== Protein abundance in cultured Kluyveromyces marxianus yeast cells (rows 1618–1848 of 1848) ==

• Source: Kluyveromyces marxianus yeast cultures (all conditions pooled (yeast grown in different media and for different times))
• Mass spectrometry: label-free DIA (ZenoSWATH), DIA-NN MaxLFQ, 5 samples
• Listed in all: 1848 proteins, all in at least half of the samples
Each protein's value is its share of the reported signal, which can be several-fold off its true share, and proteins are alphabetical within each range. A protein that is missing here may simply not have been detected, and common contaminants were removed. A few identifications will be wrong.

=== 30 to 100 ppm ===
KLMA_30279 (Uncharacterized protein YEL043W); PUF3 (mRNA-binding protein PUF3); RXT2 (Transcriptional regulatory protein RXT2); STE24 (CAAX prenyl protease); YAT1 (Putative mitochondrial carnitine O-acetyltransferase); YPP1 (Cargo-transport protein YPP1).

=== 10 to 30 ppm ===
AAH1 (Adenine deaminase); ADD66 (Proteasome assembly chaperone 2); AFG1 (Protein AFG1); AFT1 (AFT super family); AIM4 (Uncharacterized protein); ALF1 (Cell polarity protein alp11); APD1 (Actin patches distal protein 1); APE4 (Putative aspartyl aminopeptidase); ARC18 (Actin-related protein 2/3 complex subunit 3).
ARE2 (O-acyltransferase); ARP5 (Actin-related protein 5); ARP7 (Actin-related protein 7); ASF1 (Histone chaperone); ATG20 (Autophagy-related protein 20); BBP (Branchpoint-bridging protein); BUD3 (Bud site selection protein 3 homolog); BUL1 (Ubiquitin ligase-binding protein BUL1); BUR1 (Serine/threonine-protein kinase BUR1).
BUR6 (H2A super family protein); CAT2 (Carnitine O-acetyltransferase); CCC2 (Copper-transporting ATPase); CCL1 (Cyclin CCL1); CCT6 (T-complex protein 1 subunit zeta); CDC24 (Cell division control protein 24); CDC36 (General negative regulator of transcription subunit 2); CDC73 (Cell division control protein 73); CHS3 (Chitin synthase).
CHS6 (Chitin biosynthesis protein CHS6); CIT3 (Citrate synthase); CMC1 (COX assembly mitochondrial protein); CMC2 (COX assembly mitochondrial protein); COG3 (Component of oligomeric Golgi complex 3); COX20 (Cytochrome c oxidase assembly protein COX20, mitochondrial); CWP1 (Cell wall protein CWP1); DAL81 (Transcriptional activator protein DAL81); DEP1 (Sds3 super family).
DFR1 (Dihydrofolate reductase); DSL1 (Protein transport protein DSL1); DUN1 (DNA damage response protein kinase DUN1); EAF3 (Chromatin modification-related protein EAF3); EFG1 (rRNA-processing protein EFG1); END3 (Actin cytoskeleton-regulatory complex protein END3); ERG12 (Mevalonate kinase); ERG7 (Terpene cyclase/mutase family member); ETP1 (RING finger protein ETP1).
FAL1 (ATP-dependent RNA helicase FAL1); FAT1 (Very long-chain fatty acid transport protein); FBP1 (Fructose-bisphosphatase); FYV8 (Protein FYV8); GAL7 (Galactose-1-phosphate uridylyltransferase); GCD2 (Translation initiation factor eIF-2B subunit delta); GDE1 (Glycerophosphodiester phosphodiesterase GDE1); GLE2 (Nucleoporin GLE2); GPB1 (Guanine nucleotide-binding protein subunit beta 1).
GRR1 (SCF E3 ubiquitin ligase complex F-box protein GRR1); HCH1 (Hsp90 co-chaperone HCH1); HCS1 (DNA polymerase alpha-associated DNA helicase A); HDA3 (HDA1 complex subunit 3); HEM14 (Protoporphyrinogen oxidase); HMS1 (Probable transcription factor HMS1); HRB1 (RRM (RNA recognition motif)); HSP10 (10 kDa heat shock protein); IMP4 (U3 small nucleolar ribonucleoprotein protein IMP4).
IOC3 (ISWI one complex protein 3); IST1 (Vacuolar protein sorting-associated protein IST1); KAP104 (Importin subunit beta-2); KAP114 (Importin subunit beta-5); KLMA_10202 (Uncharacterized protein C12G12.12); KLMA_10233 (Uncharacterized protein); KLMA_10405 (Bud site selection protein 21); KLMA_20251 (UPF0587 protein YCR090C); KLMA_20345 (Protein FUN14).
KLMA_20404 (5'-deoxynucleotidase); KLMA_20431 (Uncharacterized protein YER152C); KLMA_20645 (Protein HLJ1); KLMA_30095 (Signal recognition particle subunit SRP21); KLMA_30226 (Cytochrome c oxidase copper chaperone); KLMA_30487 (Ankyrin repeat-containing protein YCR051W); KLMA_30609 (Cell wall integrity sensor MID2); KLMA_30673 (Vacuolar morphogenesis protein 7); KLMA_30704 (Ankyrin repeat-containing protein YGL242C).
KLMA_40077 (Uncharacterized protein YMR124W); KLMA_40264 (Uncharacterized protein YDR348C); KLMA_40314 (Uncharacterized protein); KLMA_40320 (Uncharacterized protein YOL098C); KLMA_50456 (Uncharacterized protein); KLMA_50571 (GPN-loop GTPase 3); KLMA_60046 (Uncharacterized protein YGR237C); KLMA_60500 (Probable allantoinase 1); KLMA_70028 (Selenoprotein W).
KLMA_70080 (TYR_PHOSPHATASE_2 domain-containing protein); KLMA_70181 (Uncharacterized protein); KLMA_70321 (Mitochondrial import protein 1); KLMA_80184 (Uncharacterized protein YMR310C); KLMA_80241 (JmjC domain-containing protein 4); KOG1 (Target of rapamycin complex 1 subunit KOG1); KRE6 (Beta-glucan synthesis-associated protein KRE6); LDB17 (Protein LDB17); LEM3 (Alkylphosphocholine resistance protein LEM3).
LHS1 (Heat shock protein 70 homolog LHS1); LIP1 (Ceramide synthase subunit LIP1); LSB5 (LAS seventeen-binding protein 5); LSM2 (U6 snRNA-associated Sm-like protein LSm2); MAK5 (ATP-dependent RNA helicase MAK5); MAP2 (Methionine aminopeptidase 2); MCD1 (Sister chromatid cohesion protein 1); MCM2 (DNA replication licensing factor MCM2); MCM7 (DNA replication licensing factor MCM7).
MDM20 (N-terminal acetyltransferase B complex subunit MDM20); MDM36 (Mitochondrial distribution and morphology protein 36); MDS3 (Negative regulator of sporulation MDS3); MEF2 (Ribosome-releasing factor 2, mitochondrial); MET18 (MMS19 nucleotide excision repair protein); MET2 (Homoserine O-acetyltransferase); MET8 (Precorrin-2 dehydrogenase); MPE1 (Protein MPE1); MPP10 (U3 small nucleolar ribonucleoprotein protein MPP10).
MRPL11 (54S ribosomal protein L11); MRPL17 (54S ribosomal protein L17); MRPL25 (54S ribosomal protein L25); MRT4 (Ribosome assembly factor mrt4); MSC6 (Meiotic sister-chromatid recombination protein 6); MSK1 (Lysine--tRNA ligase); NAB2 (Nuclear polyadenylated RNA-binding protein NAB2); NAM2 (Leucyl-tRNA synthetase); NAS2 (Probable 26S proteasome regulatory subunit p27).
NOC2 (Nucleolar complex protein 2); NOC3 (Nucleolar complex-associated protein 3); NOP8 (60S ribosome subunit biogenesis protein NOP8); NPA3 (GPN-loop GTPase); NTH1 (Trehalase); NUP188 (Nucleoporin NUP188); OCH1 (Initiation-specific alpha-1); OLE1 (Acyl-CoA desaturase); OSH3 (Oxysterol-binding protein homolog 3).
OSH7 (Oxysterol-binding protein homolog 7); PAH1 (Protein SMP2); PAN2 (PAN2-PAN3 deadenylation complex catalytic subunit PAN2); PAP1 (Polynucleotide adenylyltransferase); PBA1 (Proteasome chaperone 1Proteasome biogenesis-associated protein 1); PBY1 (TTL domain-containing protein YBR094W); PET117 (Protein PET117); PFY1 (Profilin); PIK1 (Phosphatidylinositol 4-kinase PIK1).
Pir (Pirin-like protein); POL31 (DNA polymerase delta small subunit); POM152 (Nucleoporin POM152); POM34 (Nucleoporin POM34); PRR1 (Probable serine/threonine-protein kinase YKL116C); PRY2 (SCP super family); PTC7 (Protein phosphatase); PUF4 (Pumilio homology domain family member 4); PUF6 (Pumilio homology domain family member 6).
QCR8 (Cytochrome b-c1 complex subunit 8); RAD1 (DNA repair protein RAD1); RGD1 (RHO GTPase-activating protein RGD1); RNT1 (Ribonuclease 3); ROX3 (Mediator of RNA polymerase II transcription subunit 19); RPA135 (DNA-directed RNA polymerase subunit beta); RPA43 (DNA-directed RNA polymerase I subunit RPA43); RPC53 (DNA-directed RNA polymerase III subunit RPC4); RPE1 (Ribulose-phosphate 3-epimerase).
RPH1 (DNA damage-responsive transcriptional repressor RPH1); RPS17A (40S ribosomal protein S17-B); RRP3 (ATP-dependent rRNA helicase RRP3); RRP4 (Ribosomal RNA-processing protein 4); RSM23 (37S ribosomal protein S23); RSM7 (37S ribosomal protein S7); RSR1 (Ras-related protein RSR1); RTR1 (RNA polymerase II subunit B1 CTD phosphatase RPAP2 homolog); RUD3 (GRIP domain-containing protein RUD3).
SAC1 (Phosphoinositide phosphatase SAC1); SAC7 (GTPase-activating protein SAC7); SDS23 (Protein SDS23); SEY1 (Protein SEY1); SGD1 (Suppressor of glycerol defect protein1with MIF4G super family conserved domain); SHE3 (SWI5-dependent HO expression protein 3); SIN4 (Mediator of RNA polymerase II transcription subunit 16); SKI3 (Superkiller protein 3); SLY1 (Protein SLY1).
SMP1 (MADS_MEF2_like); STT4 (Phosphatidylinositol 4-kinase STT4); TAE2 (Ribosome quality control complex subunit 2); TAF5 (Transcription initiation factor TFIID subunit 5); TFC8 (Transcription factor tau 60 kDa subunit); TIM54 (Mitochondrial import inner membrane translocase subunit TIM54); TRM2 (tRNA (Uracil-5-)-methyltransferase); TSC11 (Target of rapamycin complex 2 subunit TSC11); TSC13 (Enoyl reductase TSC13).
UBP12 (Ubiquitinyl hydrolase 1); UBP13 (Ubiquitin carboxyl-terminal hydrolase); ULP1 (ULP1); UTP10 (U3 small nucleolar RNA-associated protein 10); UTP4 (U3 small nucleolar RNA-associated protein 4); VID30 (Vacuolar import and degradation protein 30); VRP1 (Verprolin); YAF9 (Protein AF-9 homolog); YET1 (Endoplasmic reticulum transmembrane protein).
YPK9 (Cation-transporting ATPase); ywtG (Conserved hypothetical membrane protein); ZIM17 (DNL zinc finger domain-containing protein); ZRT2 (Zinc-regulated transporter 2).

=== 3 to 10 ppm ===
BIO4 (Dethiobiotin synthetase); BPH1 (Beige protein homolog 1); EBP2 (rRNA-processing protein EBP2); GAL1 (Galactokinase); GID8 (Glucose-induced degradation protein 8); HAA1 (Transcriptional activator HAA1); KLMA_30438 (Altered inheritance of mitochondria protein 24, mitochondrial); KLMA_30678 (Uncharacterized protein); MNN9 (Mannan polymerase complexes subunit MNN9); NBA1 (Protein NBA1); NCE103 (Carbonic anhydrase); NST1 (Stress response protein NST1); PBS2 (Serine/threonine-protein kinase ste20); RLP7 (Ribosome biogenesis protein RLP7); RPB9 (DNA-directed RNA polymerase subunit); RPN10 (26S proteasome regulatory subunit RPN10); RTK1 (Probable serine/threonine-protein kinase YDL025C); SFP1 (Zinc finger protein SFP1); SNF1 (Carbon catabolite-derepressing protein kinase); SNX41 (Sorting nexin-41); SRP102 (Signal recognition particle receptor subunit beta).
TFB1 (RNA polymerase II transcription factor B subunit 1); YAP1 (AP-1-like transcription factor).